## stxbp6l Syntaxin-binding protein 6 in Danio rerio [A0A8M1N6F3]

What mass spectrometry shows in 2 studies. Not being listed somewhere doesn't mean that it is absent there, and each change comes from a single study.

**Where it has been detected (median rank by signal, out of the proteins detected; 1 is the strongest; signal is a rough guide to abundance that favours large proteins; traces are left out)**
* medulla oblongata	no. 51 of 580 (1 study)
* tectum and habenula	no. 99 of 720 (1 study)
* telencephalon	no. 260 of 700 (1 study)

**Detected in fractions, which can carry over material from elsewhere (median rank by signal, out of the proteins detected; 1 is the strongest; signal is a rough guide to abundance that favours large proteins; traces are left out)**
* brain, myelin	no. 15 of 480 (1 study)